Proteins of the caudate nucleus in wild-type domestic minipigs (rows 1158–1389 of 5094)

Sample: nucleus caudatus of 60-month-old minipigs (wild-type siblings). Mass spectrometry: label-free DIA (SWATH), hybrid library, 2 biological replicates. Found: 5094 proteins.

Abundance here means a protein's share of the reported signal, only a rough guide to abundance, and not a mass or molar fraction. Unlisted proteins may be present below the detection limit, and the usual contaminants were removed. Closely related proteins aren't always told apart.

Rank	Symbol	Name	Share (ppm)
1158	NDUFB8	NADH dehydrogenase [ubiquinone] 1 beta subcomplex subunit 8, mitochondrial	91
1159	PDK3	Protein-serine/threonine kinase	91
1160	KTN1	Kinectin	91
1161	A0A5G2R996	KASH domain-containing protein	91
1162	GNB4	G protein subunit beta 4	91
1163	PTGDS	Prostaglandin-H2 D-isomerase	90
1164	ARHGEF7	Rho guanine nucleotide exchange factor 7	90
1165	KCTD12	Potassium channel tetramerization domain containing 12	90
1166	UBQLN1	Ubiquilin 1	90
1167	SCG2	Secretogranin-2	90
1168	DLGAP3	DLG associated protein 3	90
1169	EIF2S1	Eukaryotic translation initiation factor 2 subunit 1	90
1170	CD200	CD200 molecule	90
1171	ACSBG1	Long-chain-fatty-acid--CoA ligase ACSBG1	90
1172	C2CD2L	C2CD2 like	90
1173	RPL10A	Ribosomal protein	90
1174	NDUFB5	NADH dehydrogenase [ubiquinone] 1 beta subcomplex subunit 5, mitochondrial	90
1175	FBXO2	F-box protein 2	89
1176	SEC31A	Protein transport protein Sec31A	89
1177	NRGN	Neurogranin	89
1178	ELOB	Elongin-B	89
1179	MAP2K4	Dual specificity mitogen-activated protein kinase kinase 4	89
1180	VAMP1	Vesicle associated membrane protein 1	89
1181	DIS3L2	DIS3-like exonuclease 2	89
1182	PRPSAP1	Phosphoribosyl pyrophosphate synthetase associated protein 1	89
1183	ETFDH	Electron transfer flavoprotein-ubiquinone oxidoreductase	89
1184	EIF5	Eukaryotic translation initiation factor 5	89
1185	CROCC	Ciliary rootlet coiled-coil, rootletin	88
1186	UBE2M	NEDD8-conjugating enzyme UBC12	88
1187	PRMT5	Protein arginine N-methyltransferase 5	88
1188	CUL2	Cullin-2	88
1189	HNRNPD	Heterogeneous nuclear ribonucleoprotein D0	88
1190	FARP1	FERM, ARHGEF and pleckstrin domain-containing protein 1	88
1191	MBLAC2	Acyl-coenzyme A thioesterase MBLAC2	88
1192	NT5E	5'-nucleotidase	88
1193	RAC1	small monomeric GTPase	88
1194	NIF3L1	NIF3-like protein 1	88
1195	TNPO1	Transportin-1	88
1196	MGLL	Monoglyceride lipase	87
1197	CAMK1	calcium/calmodulin-dependent protein kinase	87
1198	OAT	Ornithine aminotransferase	87
1199	ATIC	Bifunctional purine biosynthesis protein ATIC	87
1200	AK5	Adenylate kinase isoenzyme 5	87
1201	SLC8A1	Sodium/calcium exchanger 1	87
1202	LOC100738684	Malignant T-cell-amplified sequence	87
1203	CYP46A1	Cholesterol 24-hydroxylase	86
1204	ATP6AP1	ATPase H+ transporting accessory protein 1	86
1205	EIF4H	Eukaryotic translation initiation factor 4H	86
1206	GLTP	Glycolipid transfer protein	86
1207	PTPRF	Receptor-type tyrosine-protein phosphatase S	86
1208	MTARC2	Mitochondrial amidoxime reducing component 2	86
1209	KCNAB2	Voltage-gated potassium channel subunit beta-2	86
1210	NCS1	Neuronal calcium sensor 1	85
1211	MPC2	Mitochondrial pyruvate carrier	85
1212	PAM	Peptidylglycine alpha-amidating monooxygenase	85
1213	RUSC1	Farnesyl pyrophosphate synthase	85
1214	WDR44	WD repeat-containing protein 44	85
1215	CACNA1E	Voltage-dependent R-type calcium channel subunit alpha	85
1216	ARCN1	Coatomer subunit delta	85
1217	GSK3B	Glycogen synthase kinase-3 beta	85
1218	FXYD6	FXYD domain-containing ion transport regulator	85
1219	PPP2R5E	Serine/threonine-protein phosphatase 2A 56 kDa regulatory subunit	85
1220	USP7	Ubiquitin carboxyl-terminal hydrolase 7	84
1221	DPP3	Dipeptidyl peptidase 3	84
1222	MT-ND5	NADH-ubiquinone oxidoreductase chain 5	84
1223	GBE1	1,4-alpha-glucan branching enzyme	84
1224	RAP1GAP2	RAP1 GTPase activating protein 2	84
1225	RAPGEF1	CRK SH3-binding GNRP	84
1226	PTGR2	Prostaglandin reductase 2	84
1227	IPO7	Importin-7	84
1228	CRYL1	Lambda-crystallin homolog	84
1229	NPM1	Nucleophosmin	84
1230	CLYBL	Citramalyl-CoA lyase, mitochondrial	84
1231	RPL27A	Large ribosomal subunit protein uL15	84
1232	AGAP3	Arf-GAP with GTPase, ANK repeat and PH domain-containing protein 3	84
1233	CRKL	Crk-like protein	83
1234	TTC38	Tetratricopeptide repeat protein 38	83
1235	IQGAP1	Ras GTPase-activating-like protein IQGAP1	83
1236	ALDH1L2	10-formyltetrahydrofolate dehydrogenase	83
1237	PPP5C	Serine/threonine-protein phosphatase	83
1238	PTMA	Prothymosin alpha	83
1239	APOO	MICOS complex subunit	83
1240	XPO7	Exportin 7	83
1241	SORD	Sorbitol dehydrogenase	82
1242	PEPD	Xaa-Pro dipeptidase	82
1243	KLC4	Kinesin light chain	82
1244	LSAMP	Limbic system associated membrane protein	82
1245	SEPTIN10	Septin	82
1246	RPS25	40S ribosomal protein S25	82
1247	RAB6A	RAB6A, member RAS onco family	82
1248	CHCHD6	Coiled-coil-helix-coiled-coil-helix domain containing 6	82
1249	LAMP5	Lysosome-associated membrane glycoprotein 5	82
1250	SLC2A1	Solute carrier family 2, facilitated glucose transporter member 1	82
1251	GYG1	glycogenin glucosyltransferase	82
1252	LAMC1	Laminin subunit gamma-1	82
1253	STOML2	Stomatin-like protein 2, mitochondrial	82
1254	MAP1LC3A	Microtubule-associated protein 1 light chain 3 alpha	81
1255	HBA	Hemoglobin subunit alpha	81
1256	CORO7	Coronin	81
1257	RPL8	Large ribosomal subunit protein uL2	81
1258	JAM3	Junctional adhesion molecule C	81
1259	SYT5	Synaptotagmin-5	81
1260	PITPNM1	Phosphatidylinositol transfer protein membrane associated 1	81
1261	GRIA1	Glutamate receptor	81
1262	GUCY1B1	Guanylate cyclase soluble subunit beta-1	81
1263	DOCK4	Dedicator of cytokinesis protein 4	81
1264	CRABP1	Cellular retinoic acid-binding protein 1	81
1265	KIF21B	Kinesin-like protein KIF21B	80
1266	PLCL2	Phosphoinositide phospholipase C	80
1267	HSBP1	Heat shock factor-binding protein 1	80
1268	ACACA	Acetyl-CoA carboxylase 1	80
1269	HDHD2	Haloacid dehalogenase-like hydrolase domain-containing protein 2	80
1270	MTDH	Metadherin	80
1271	IST1	IST1 homolog	80
1272	ILF2	Interleukin enhancer-binding factor 2	80
1273	HIP1R	Huntingtin-interacting protein 1-related protein	80
1274	PHPT1	14 kDa phosphohistidine phosphatase	80
1275	KLC1	Kinesin light chain	80
1276	EEF1D	Elongation factor 1-delta	80
1277	ACOT9	Acyl-CoA thioesterase 9	80
1278	USP9X	ubiquitinyl hydrolase 1	80
1279	FKBP8	peptidylprolyl isomerase	80
1280	BCAS1	Brain enriched myelin associated protein 1	80
1281	SHTN1	Shootin-1	79
1282	LAMB2	Laminin subunit beta-2	79
1283	ZNF207	Zinc finger protein 207	79
1284	LSS	Terpene cyclase/mutase family member	79
1285	COPB2	Coatomer subunit beta'	79
1286	SNX3	Sorting nexin 3	79
1287	ARMC10	Armadillo repeat containing 10	79
1288	A0A287AMU3	Myosin-10	79
1289	PIN1	Peptidyl-prolyl cis-trans isomerase	79
1290	ABHD16A	Phosphatidylserine lipase ABHD16A	79
1291	XPO1	Exportin-1	79
1292	HACD3	Very-long-chain (3R)-3-hydroxyacyl-CoA dehydratase	79
1293	CDK5RAP1	Alpha-1-syntrophin	79
1294	TOM1	Target of Myb protein 1 isoform 1	79
1295	SNX1	Sorting nexin-1	78
1296	PGM2	Phosphoglucomutase 2	78
1297	GLRX3	Glutaredoxin 3	78
1298	GAD2	Glutamate decarboxylase 2	78
1299	WDR48	WD repeat-containing protein 48	78
1300	LOC100624149	Eukaryotic translation initiation factor 2 subunit 3	78
1301	DGKA	Diacylglycerol kinase alpha	78
1302	TAGLN2	Transgelin	77
1303	GCLC	Glutamate--cysteine ligase	77
1304	ACSF3	Malonate--CoA ligase ACSF3, mitochondrial	77
1305	ATP6V1G2	V-type proton ATPase subunit G 2	77
1306	PIP5K1C	Phosphatidylinositol 4-phosphate 5-kinase type-1 gamma isoform 2	77
1307	PTER	N-acetyltaurine hydrolase	77
1308	ERO1A	ERO1-like protein alpha	77
1309	SEC22B	Vesicle-trafficking protein SEC22b	77
1310	PGP	Glycerol-3-phosphate phosphatase	77
1311	RALGAPB	Ral GTPase-activating protein subunit beta	77
1312	VPS29	Vacuolar protein sorting-associated protein 29	76
1313	RIDA	2-iminobutanoate/2-iminopropanoate deaminase	76
1314	UBXN6	UBX domain-containing protein 6	76
1315	TBCB	Tubulin-folding cofactor B	76
1316	MAT2B	Methionine adenosyltransferase 2 subunit beta	76
1317	OSBP	Oxysterol-binding protein	76
1318	RPL12	Large ribosomal subunit protein uL11	76
1319	CNTN2	Contactin-3	76
1320	RELCH	RAB11-binding protein RELCH	76
1321	NDUFA6	NADH dehydrogenase [ubiquinone] 1 alpha subcomplex subunit 6	76
1322	HYCC2	Hyccin PI4KA lipid kinase complex subunit 2	76
1323	ADAM10	Disintegrin and metalloproteinase domain-containing protein 10	76
1324	PTGFRN	Prostaglandin F2 receptor negative regulator	75
1325	LGALSL	Galectin	75
1326	VPS4B	vesicle-fusing ATPase	75
1327	PCBD1	Pterin-4-alpha-carbinolamine dehydratase	75
1328	AGK	Acylglycerol kinase, mitochondrial	75
1329	HMGCS1	Hydroxymethylglutaryl-CoA synthase	75
1330	GRIPAP1	GRIP1 associated protein 1	75
1331	TPD52	Tumor protein D52	75
1332	TMX3	Protein disulfide-isomerase TMX3	75
1333	DNAJA1	DnaJ homolog subfamily A member 1	75
1334	RAD23B	UV excision repair protein RAD23	75
1335	PDIA4	Protein disulfide-isomerase	75
1336	LHPP	Phospholysine phosphohistidine inorganic pyrophosphate phosphatase	74
1337	TSFM	Elongation factor Ts, mitochondrial	74
1338	RBMX	RNA binding motif protein X-linked	74
1339	EIF4B	Eukaryotic translation initiation factor 4B	74
1340	CTSB	Cathepsin B	74
1341	ACSL3	long-chain-fatty-acid--CoA ligase	74
1342	DOCK3	Dedicator of cytokinesis 3	74
1343	BDH2	Dehydrogenase/reductase SDR family member 6	74
1344	RPL23A	Large ribosomal subunit protein uL23	74
1345	ABLIM1	Actin binding LIM protein 1	74
1346	NQO1	NAD(P)H dehydrogenase [quinone] 1	74
1347	LOC100522401	FAM21/CAPZIP domain-containing protein	74
1348	MRAS	Muscle RAS onco homolog	73
1349	YKT6	Synaptobrevin homolog YKT6	73
1350	STAMBP	STAM-binding protein	73
1351	AHCYL2	Adenosylhomocysteinase like 2	73
1352	CDH2	Cadherin-2	73
1353	NUMBL	Numb-like protein	73
1354	HSPB6	Heat shock protein beta-6	73
1355	CAND2	Cullin associated and neddylation dissociated 2 (putative)	72
1356	WBP2	WW domain binding protein 2	72
1357	RPN2	Dolichyl-diphosphooligosaccharide--protein glycosyltransferase subunit 2	72
1358	DAB2IP	DAB2 interacting protein	72
1359	DDX6	Probable ATP-dependent RNA helicase DDX6	72
1360	RAB1B	Ras-related protein Rab-1B	72
1361	PRXL2B	Prostamide/prostaglandin F synthase	72
1362	TMEM229A	Transmembrane protein 229A	72
1363	THEM6	Protein THEM6	72
1364	FKBP3	peptidylprolyl isomerase	72
1365	CDK17	cyclin-dependent kinase	72
1366	NIT1	Deaminated glutathione amidase	72
1367	PSMD8	26S proteasome non-ATPase regulatory subunit 8	72
1368	HPCAL1	Hippocalcin-like protein 1	72
1369	RPL13	60S ribosomal protein L13	72
1370	CRK	Adapter molecule crk	71
1371	SHANK3	SH3 and multiple ankyrin repeat domains 3	71
1372	FHL1	Four and a half LIM domains protein 1	71
1373	EXOC2	Exocyst complex component 2	71
1374	PBXIP1	PBX homeobox interacting protein 1	71
1375	GALK1	Galactokinase	71
1376	FSD1	Fibronectin type III and SPRY domain-containing protein 1	71
1377	RPL18	Large ribosomal subunit protein eL18	71
1378	GSTA4	glutathione transferase	71
1379	COPS3	COP9 signalosome complex subunit 3	71
1380	FERMT2	FERM domain containing kindlin 2	71
1381	CSTB	Cystatin-B	70
1382	A0A8W4FPH9		70
1383	GSPT1	Eukaryotic peptide chain release factor GTP-binding subunit ERF3A isoform 1	70
1384	HNRNPF	Heterogeneous nuclear ribonucleoprotein F	70
1385	FSD1L	Fibronectin type III and SPRY domain containing 1 like	70
1386	QKI	KH domain-containing RNA-binding protein QKI	70
1387	VGF	VGF nerve growth factor inducible	70
1388	PTPN5	protein-tyrosine-phosphatase	70
1389	RPL5	Large ribosomal subunit protein uL18	70